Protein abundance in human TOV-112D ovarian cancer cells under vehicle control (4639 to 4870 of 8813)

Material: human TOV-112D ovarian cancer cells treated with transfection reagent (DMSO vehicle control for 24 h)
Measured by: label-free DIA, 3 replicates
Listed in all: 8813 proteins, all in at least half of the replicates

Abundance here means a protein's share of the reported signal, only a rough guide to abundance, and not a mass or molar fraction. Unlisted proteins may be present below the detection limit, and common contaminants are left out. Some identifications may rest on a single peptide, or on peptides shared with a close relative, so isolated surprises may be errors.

4639. Nucleolar protein 8 (NOL8) [Q76FK4]  16 ppm
4640. Serine/threonine-protein kinase 11-interacting protein (STK11IP) [Q8N1F8]  16 ppm
4641. Telomerase-binding protein EST1A (SMG6) [Q86US8]  16 ppm
4642. Serine-protein kinase ATM (ATM) [Q13315]  16 ppm
4643. ER lumen protein-retaining receptor 1 (KDELR1) [P24390]  16 ppm
4644. Alpha-internexin (INA) [Q16352]  16 ppm
4645. Zinc finger protein 618 (ZNF618) [Q5T7W0]  16 ppm
4646. Phosducin-like protein (PDCL) [Q13371]  16 ppm
4647. Transcription elongation factor, mitochondrial (TEFM) [Q96QE5]  16 ppm
4648. Kelch-like protein 11 (KLHL11) [Q9NVR0]  16 ppm
4649. DNA-directed RNA polymerase III subunit RPC10 (POLR3K) [Q9Y2Y1]  16 ppm
4650. Endoribonuclease Dicer (DICER1) [Q9UPY3]  16 ppm
4651. EGF domain-specific O-linked N-acetylglucosamine transferase (EOGT) [Q5NDL2]  16 ppm
4652. Pre-B-cell leukemia transcription factor 2 (PBX2) [P40425]  16 ppm
4653. Mismatch repair endonuclease PMS2 (PMS2) [P54278]  16 ppm
4654. Syntaxin-17 (STX17) [P56962]  16 ppm
4655. Transcription factor Sp1 (SP1) [P08047]  16 ppm
4656. Mannosyl-oligosaccharide 1,2-alpha-mannosidase IB (MAN1A2) [O60476]  16 ppm
4657. Ubiquinone biosynthesis O-methyltransferase, mitochondrial (COQ3) [Q9NZJ6]  16 ppm
4658. NAD-dependent protein deacetylase sirtuin-2 (SIRT2) [Q8IXJ6]  16 ppm
4659. Zinc finger CCHC domain-containing protein 17 (ZCCHC17) [Q9NP64]  16 ppm
4660. Golgin subfamily A member 1 (GOLGA1) [Q92805]  16 ppm
4661. Cx9C motif-containing protein 4 (CMC4) [P56277]  16 ppm
4662. Growth factor receptor-bound protein 14 (GRB14) [Q14449]  16 ppm
4663. Transportin-2 (TNPO2) [O14787]  16 ppm
4664. UPF0690 protein C1orf52 (C1orf52) [Q8N6N3]  16 ppm
4665. Cytospin-A (SPECC1L) [Q69YQ0]  16 ppm
4666. Protein lin-54 homolog (LIN54) [Q6MZP7]  16 ppm
4667. PHD finger protein 14 (PHF14) [O94880]  16 ppm
4668. Ataxin-7 (ATXN7) [O15265]  16 ppm
4669. Ribonuclease P protein subunit p40 (RPP40) [O75818]  16 ppm
4670. Cobalamin trafficking protein CblD (MMADHC) [Q9H3L0]  16 ppm
4671. Beta-2-syntrophin (SNTB2) [Q13425]  16 ppm
4672. NAD(P)H dehydrogenase [quinone] 1 (NQO1) [P15559]  16 ppm
4673. Nuclear receptor corepressor 2 (NCOR2) [Q9Y618]  16 ppm
4674. F-box/LRR-repeat protein 18 (FBXL18) [Q96ME1]  16 ppm
4675. Ras-related C3 botulinum toxin substrate 3 (RAC3) [P60763]  16 ppm
4676. Serine/threonine-protein kinase D1 (PRKD1) [Q15139]  16 ppm
4677. Protein phosphatase EYA3 (EYA3) [Q99504]  16 ppm
4678. Receptor expression-enhancing protein 3 (REEP3) [Q6NUK4]  16 ppm
4679. CDK-activating kinase assembly factor MAT1 (MNAT1) [P51948]  16 ppm
4680. Triple functional domain protein (TRIO) [O75962]  16 ppm
4681. Pre-mRNA-splicing factor SLU7 (SLU7) [O95391]  16 ppm
4682. Disks large homolog 5 (DLG5) [Q8TDM6]  16 ppm
4683. Erythroid differentiation-related factor 1 (EDRF1) [Q3B7T1]  16 ppm
4684. Protein KTI12 homolog (KTI12) [Q96EK9]  16 ppm
4685. Transcription factor IIIB 90 kDa subunit (BRF1) [Q92994]  16 ppm
4686. Pygopus homolog 2 (PYGO2) [Q9BRQ0]  16 ppm
4687. Nuclear transcription factor Y subunit alpha (NFYA) [P23511]  16 ppm
4688. Sulfide:quinone oxidoreductase, mitochondrial (SQOR) [Q9Y6N5]  16 ppm
4689. Phosphatidylinositol 4-kinase beta (PI4KB) [Q9UBF8]  16 ppm
4690. Density-regulated protein (DENR) [O43583]  16 ppm
4691. Male-specific lethal 1 homolog (MSL1) [Q68DK7]  16 ppm
4692. UBX domain-containing protein 6 (UBXN6) [Q9BZV1]  16 ppm
4693. Osteopetrosis-associated transmembrane protein 1 (OSTM1) [Q86WC4]  16 ppm
4694. H/ACA ribonucleoprotein complex non-core subunit NAF1 (NAF1) [Q96HR8]  16 ppm
4695. RNA polymerase II-associated protein 1 (RPAP1) [Q9BWH6]  16 ppm
4696. Ephrin-A5 (EFNA5) [P52803]  16 ppm
4697. YTH domain-containing family protein 1 (YTHDF1) [Q9BYJ9]  16 ppm
4698. Protocadherin beta-5 (PCDHB5) [Q9Y5E4]  16 ppm
4699. Outer kinetochore KNL1 complex subunit KNL1 (KNL1) [Q8NG31]  16 ppm
4700. Uncharacterized protein C1orf122 (C1orf122) [Q6ZSJ8]  16 ppm
4701. Midkine (MDK) [P21741]  16 ppm
4702. Golgi-associated kinase 1B (GASK1B) [Q6UWH4]  16 ppm
4703. SR-related and CTD-associated factor 8 (SCAF8) [Q9UPN6]  16 ppm
4704. C1GALT1-specific chaperone 1 (C1GALT1C1) [Q96EU7]  16 ppm
4705. tRNA wybutosine-synthesizing protein 5 (TYW5) [A2RUC4]  16 ppm
4706. Spindlin interactor and repressor of chromatin-binding protein (SPINDOC) [Q9BUA3]  16 ppm
4707. Histone deacetylase complex subunit SAP30 (SAP30) [O75446]  16 ppm
4708. Helicase SRCAP (SRCAP) [Q6ZRS2]  16 ppm
4709. Cell cycle progression protein 1 (CCPG1) [Q9ULG6]  16 ppm
4710. Transmembrane protein 41A (TMEM41A) [Q96HV5]  16 ppm
4711. Guanine nucleotide-binding protein subunit beta-like protein 1 (GNB1L) [Q9BYB4]  16 ppm
4712. Secretory carrier-associated membrane protein 1 (SCAMP1) [O15126]  16 ppm
4713. Isoaspartyl peptidase/L-asparaginase (ASRGL1) [Q7L266]  16 ppm
4714. Zinc finger protein 217 (ZNF217) [O75362]  16 ppm
4715. ATP-binding cassette sub-family B member 10, mitochondrial (ABCB10) [Q9NRK6]  16 ppm
4716. Nonsense-mediated mRNA decay factor SMG5 (SMG5) [Q9UPR3]  16 ppm
4717. Exocyst complex component 6B (EXOC6B) [Q9Y2D4]  16 ppm
4718. CTTNBP2 N-terminal-like protein (CTTNBP2NL) [Q9P2B4]  16 ppm
4719. Probable E3 ubiquitin-protein ligase HERC4 (HERC4) [Q5GLZ8]  16 ppm
4720. Lipid droplet assembly factor 1 (LDAF1) [Q96B96]  16 ppm
4721. GAS2-like protein 1 (GAS2L1) [Q99501]  16 ppm
4722. Cholinephosphotransferase 1 (CHPT1) [Q8WUD6]  16 ppm
4723. Zinc transporter ZIP6 (SLC39A6) [Q13433]  16 ppm
4724. Metalloproteinase inhibitor 2 (TIMP2) [P16035]  16 ppm
4725. Ubiquitin carboxyl-terminal hydrolase 34 (USP34) [Q70CQ2]  16 ppm
4726. ADP-ribosylation factor GTPase-activating protein 2 (ARFGAP2) [Q8N6H7]  16 ppm
4727. Coiled-coil domain-containing protein 25 (CCDC25) [Q86WR0]  16 ppm
4728. Serine/threonine-protein kinase RIO2 (RIOK2) [Q9BVS4]  16 ppm
4729. Protein adenylyltransferase SelO, mitochondrial (SELENOO) [Q9BVL4]  16 ppm
4730. Integrator complex subunit 14 (INTS14) [Q96SY0]  16 ppm
4731. POU domain, class 2, transcription factor 1 (POU2F1) [P14859]  16 ppm
4732. Fucose-1-phosphate guanylyltransferase (FPGT) [O14772]  16 ppm
4733. Immediate early response 3-interacting protein 1 (IER3IP1) [Q9Y5U9]  16 ppm
4734. Asparaginyl-tRNA synthetase (NARS2) [Q96I59]  16 ppm
4735. Histone-lysine N-methyltransferase NSD3 (NSD3) [Q9BZ95]  16 ppm
4736. Claudin domain-containing protein 1 (CLDND1) [Q9NY35]  16 ppm
4737. Solute carrier family 12 member 7 (SLC12A7) [Q9Y666]  16 ppm
4738. E3 ubiquitin-protein ligase TRIM4 (TRIM4) [Q9C037]  16 ppm
4739. Reduced folate transporter (SLC19A1) [P41440]  16 ppm
4740. Kinesin heavy chain isoform 5A (KIF5A) [Q12840]  16 ppm
4741. 40S small subunit processome assembly factor 1 (FSAF1) [Q8NDD1]  15 ppm
4742. Serine/threonine-protein kinase Nek7 (NEK7) [Q8TDX7]  15 ppm
4743. Protein WWC2 (WWC2) [Q6AWC2]  15 ppm
4744. Transmembrane protein 242 (TMEM242) [Q9NWH2]  15 ppm
4745. Ribonuclease P protein subunit p29 (POP4) [O95707]  15 ppm
4746. Anaphase-promoting complex subunit 4 (ANAPC4) [Q9UJX5]  15 ppm
4747. Ral GTPase-activating protein subunit beta (RALGAPB) [Q86X10]  15 ppm
4748. Thiamine-triphosphatase (THTPA) [Q9BU02]  15 ppm
4749. Mitochondrial import inner membrane translocase subunit TIM14 (DNAJC19) [Q96DA6]  15 ppm
4750. Polycomb group RING finger protein 6 (PCGF6) [Q9BYE7]  15 ppm
4751. RILP-like protein 1 (RILPL1) [Q5EBL4]  15 ppm
4752. Protein PML (PML) [P29590]  15 ppm
4753. Selenoprotein F (SELENOF) [O60613]  15 ppm
4754. Peroxisomal biogenesis factor 3 (PEX3) [P56589]  15 ppm
4755. Hypoxia-inducible factor 1-alpha inhibitor (HIF1AN) [Q9NWT6]  15 ppm
4756. Allograft inflammatory factor 1-like (AIF1L) [Q9BQI0]  15 ppm
4757. Mitochondrial nucleoid-associated protein 1 (MTNAP1) [Q9BSJ5]  15 ppm
4758. Serine/threonine-protein phosphatase 6 regulatory ankyrin repeat subunit A (ANKRD28) [O15084]  15 ppm
4759. HEAT repeat-containing protein 6 (HEATR6) [Q6AI08]  15 ppm
4760. rRNA-processing protein UTP23 homolog (UTP23) [Q9BRU9]  15 ppm
4761. Major histocompatibility complex class I-related protein 1 (MR1) [Q95460]  15 ppm
4762. LIM domain-containing protein 1 (LIMD1) [Q9UGP4]  15 ppm
4763. Tumor suppressor candidate 2 (TUSC2) [O75896]  15 ppm
4764. Mitotic deacetylase-associated SANT domain protein (MIDEAS) [Q6PJG2]  15 ppm
4765. SKA complex subunit 1 (SKA1) [Q96BD8]  15 ppm
4766. Zinc finger MYM-type protein 4 (ZMYM4) [Q5VZL5]  15 ppm
4767. G patch domain-containing protein 2 (GPATCH2) [Q9NW75]  15 ppm
4768. Probable RNA polymerase II nuclear localization protein SLC7A6OS (SLC7A6OS) [Q96CW6]  15 ppm
4769. Acyl-CoA-binding domain-containing protein 6 (ACBD6) [Q9BR61]  15 ppm
4770. Probable ATP-dependent RNA helicase DHX35 (DHX35) [Q9H5Z1]  15 ppm
4771. Uncharacterized protein KIAA2013 (KIAA2013) [Q8IYS2]  15 ppm
4772. Bcl-2 homologous antagonist/killer (BAK1) [Q16611]  15 ppm
4773. Paxillin (PXN) [P49023]  15 ppm
4774. MHC class I polypeptide-related sequence B (MICB) [Q29980]  15 ppm
4775. HMG domain-containing protein 4 (HMGXB4) [Q9UGU5]  15 ppm
4776. TBC1 domain family member 17 (TBC1D17) [Q9HA65]  15 ppm
4777. Apoptotic protease-activating factor 1 (APAF1) [O14727]  15 ppm
4778. Aprataxin (APTX) [Q7Z2E3]  15 ppm
4779. Periphilin-1 (PPHLN1) [Q8NEY8]  15 ppm
4780. Golgin subfamily A member 7 (GOLGA7) [Q7Z5G4]  15 ppm
4781. 2'-5'-oligoadenylate synthase 3 (OAS3) [Q9Y6K5]  15 ppm
4782. Alpha-1,2-mannosyltransferase ALG9 (ALG9) [Q9H6U8]  15 ppm
4783. Lipopolysaccharide-responsive and beige-like anchor protein (LRBA) [P50851]  15 ppm
4784. Ubiquitin/ISG15-conjugating enzyme E2 L6 (UBE2L6) [O14933]  15 ppm
4785. Histone acetyltransferase KAT8 (KAT8) [Q9H7Z6]  15 ppm
4786. Alpha-mannosidase 2 (MAN2A1) [Q16706]  15 ppm
4787. Histone-lysine N-methyltransferase SETD1A (SETD1A) [O15047]  15 ppm
4788. Ubiquitin-like modifier-activating enzyme ATG7 (ATG7) [O95352]  15 ppm
4789. TATA-box-binding protein (TBP) [P20226]  15 ppm
4790. Serine/threonine-protein kinase greatwall (MASTL) [Q96GX5]  15 ppm
4791. Ras-associated and pleckstrin homology domains-containing protein 1 (RAPH1) [Q70E73]  15 ppm
4792. Anaphase-promoting complex subunit CDC26 (CDC26) [Q8NHZ8]  15 ppm
4793. Receptor-type tyrosine-protein phosphatase alpha (PTPRA) [P18433]  15 ppm
4794. Kelch domain-containing protein 2 (KLHDC2) [Q9Y2U9]  15 ppm
4795. DNA (cytosine-5)-methyltransferase 3B (DNMT3B) [Q9UBC3]  15 ppm
4796. Isoamyl acetate-hydrolyzing esterase 1 homolog (IAH1) [Q2TAA2]  15 ppm
4797. Protocadherin beta-3 (PCDHB3) [Q9Y5E6]  15 ppm
4798. D-2-hydroxyglutarate dehydrogenase, mitochondrial (D2HGDH) [Q8N465]  15 ppm
4799. Apolipoprotein L2 (APOL2) [Q9BQE5]  15 ppm
4800. Intraflagellar transport protein 81 homolog (IFT81) [Q8WYA0]  15 ppm
4801. RNA-binding protein 6 (RBM6) [P78332]  15 ppm
4802. Protein O-linked-mannose beta-1,2-N-acetylglucosaminyltransferase 1 (POMGNT1) [Q8WZA1]  15 ppm
4803. Histone-lysine N-methyltransferase EZH1 (EZH1) [Q92800]  15 ppm
4804. Polypyrimidine tract-binding protein 3 (PTBP3) [O95758]  15 ppm
4805. INO80 complex subunit E (INO80E) [Q8NBZ0]  15 ppm
4806. Non-structural maintenance of chromosomes element 4 homolog A (NSMCE4A) [Q9NXX6]  15 ppm
4807. Bromodomain adjacent to zinc finger domain protein 2A (BAZ2A) [Q9UIF9]  15 ppm
4808. Nonsense-mediated mRNA decay factor SMG7 (SMG7) [Q92540]  15 ppm
4809. Transient receptor potential cation channel subfamily M member 4 (TRPM4) [Q8TD43]  15 ppm
4810. Kinesin-like protein KIF14 (KIF14) [Q15058]  15 ppm
4811. G2/mitotic-specific cyclin-B2 (CCNB2) [O95067]  15 ppm
4812. Mediator of RNA polymerase II transcription subunit 29 (MED29) [Q9NX70]  15 ppm
4813. Beclin-1 (BECN1) [Q14457]  15 ppm
4814. PHD finger protein 10 (PHF10) [Q8WUB8]  15 ppm
4815. Splicing factor Cactin (CACTIN) [Q8WUQ7]  15 ppm
4816. Prostaglandin reductase 3 (PTGR3) [Q8N4Q0]  15 ppm
4817. Signal peptidase complex catalytic subunit SEC11C (SEC11C) [Q9BY50]  15 ppm
4818. FAD-dependent oxidoreductase domain-containing protein 1 (FOXRED1) [Q96CU9]  15 ppm
4819. Trafficking protein particle complex subunit 2 (TRAPPC2/TRAPPC2B) [P0DI81]  15 ppm
4820. Translation factor GUF1, mitochondrial (GUF1) [Q8N442]  15 ppm
4821. Uncharacterized protein CXorf38 (CXorf38) [Q8TB03]  15 ppm
4822. Breast cancer type 2 susceptibility protein (BRCA2) [P51587]  15 ppm
4823. General transcription factor IIH subunit 1 (GTF2H1) [P32780]  15 ppm
4824. Golgin subfamily B member 1 (GOLGB1) [Q14789]  15 ppm
4825. Telomere length regulation protein TEL2 homolog (TELO2) [Q9Y4R8]  15 ppm
4826. Transcription initiation factor TFIID subunit 10 (TAF10) [Q12962]  15 ppm
4827. Methionine--tRNA ligase, mitochondrial (MARS2) [Q96GW9]  15 ppm
4828. M-phase inducer phosphatase 2 (CDC25B) [P30305]  15 ppm
4829. Pyruvate carboxylase, mitochondrial (PC) [P11498]  15 ppm
4830. Myocardin-related transcription factor B (MRTFB) [Q9ULH7]  15 ppm
4831. BCL2/adenovirus E1B 19 kDa protein-interacting protein 2 (BNIP2) [Q12982]  15 ppm
4832. Calcium uptake protein 2, mitochondrial (MICU2) [Q8IYU8]  15 ppm
4833. F-box only protein 30 (FBXO30) [Q8TB52]  15 ppm
4834. Integral membrane protein 2B (ITM2B) [Q9Y287]  15 ppm
4835. AN1-type zinc finger protein 6 (ZFAND6) [Q6FIF0]  15 ppm
4836. Rho GTPase-activating protein 5 (ARHGAP5) [Q13017]  15 ppm
4837. Cytohesin-3 (CYTH3) [O43739]  15 ppm
4838. DNA repair protein REV1 (REV1) [Q9UBZ9]  15 ppm
4839. Mitochondrial mRNA pseudouridine synthase RPUSD3 (RPUSD3) [Q6P087]  15 ppm
4840. UDP-glucose 4-epimerase (GALE) [Q14376]  15 ppm
4841. Laminin subunit beta-2 (LAMB2) [P55268]  15 ppm
4842. Dehydrodolichyl diphosphate synthase complex subunit DHDDS (DHDDS) [Q86SQ9]  15 ppm
4843. Golgi-associated plant pathogenesis-related protein 1 (GLIPR2) [Q9H4G4]  15 ppm
4844. TGF-beta-activated kinase 1 and MAP3K7-binding protein 2 (TAB2) [Q9NYJ8]  15 ppm
4845. Mitochondrial transcription rescue factor 1 (MTRES1) [Q9P0P8]  15 ppm
4846. Phospholipid phosphatase 2 (PLPP2) [O43688]  15 ppm
4847. Peroxisomal membrane protein 11B (PEX11B) [O96011]  15 ppm
4848. Fibrosin-1-like protein (FBRSL1) [Q9HCM7]  15 ppm
4849. Serine/threonine-protein phosphatase 6 regulatory subunit 2 (PPP6R2) [O75170]  15 ppm
4850. Proto-oncogene tyrosine-protein kinase Src (SRC) [P12931]  15 ppm
4851. Rho guanine nucleotide exchange factor 10 (ARHGEF10) [O15013]  15 ppm
4852. A-kinase anchor protein 9 (AKAP9) [Q99996]  15 ppm
4853. Uncharacterized protein C1orf50 (C1orf50) [Q9BV19]  15 ppm
4854. Mitogen-activated protein kinase kinase kinase 2 (MAP3K2) [Q9Y2U5]  15 ppm
4855. Sentrin-specific protease 6 (SENP6) [Q9GZR1]  15 ppm
4856. Calcium uniporter regulatory subunit MCUb, mitochondrial (MCUB) [Q9NWR8]  15 ppm
4857. Ferry endosomal RAB5 effector complex subunit 3 (FERRY3) [Q9NQ89]  15 ppm
4858. Spindlin-1 (SPIN1) [Q9Y657]  15 ppm
4859. Disintegrin and metalloproteinase domain-containing protein 15 (ADAM15) [Q13444]  15 ppm
4860. Activating signal cointegrator 1 complex subunit 1 (ASCC1) [Q8N9N2]  15 ppm
4861. 2-methoxy-6-polyprenyl-1,4-benzoquinol methylase, mitochondrial (COQ5) [Q5HYK3]  15 ppm
4862. Uncharacterized protein FLJ45252 (Q6ZSR9)  15 ppm
4863. Ceroid-lipofuscinosis neuronal protein 6 (CLN6) [Q9NWW5]  15 ppm
4864. Formin-binding protein 1-like (FNBP1L) [Q5T0N5]  15 ppm
4865. Krev interaction trapped protein 1 (KRIT1) [O00522]  15 ppm
4866. Ligand-dependent nuclear receptor-interacting factor 1 (LRIF1) [Q5T3J3]  15 ppm
4867. Cyclin-Y (CCNY) [Q8ND76]  15 ppm
4868. Proteasome maturation protein (POMP) [Q9Y244]  15 ppm
4869. Glutaminyl-peptide cyclotransferase-like protein (QPCTL) [Q9NXS2]  15 ppm
4870. Zinc finger and BTB domain-containing protein 7A (ZBTB7A) [O95365]  15 ppm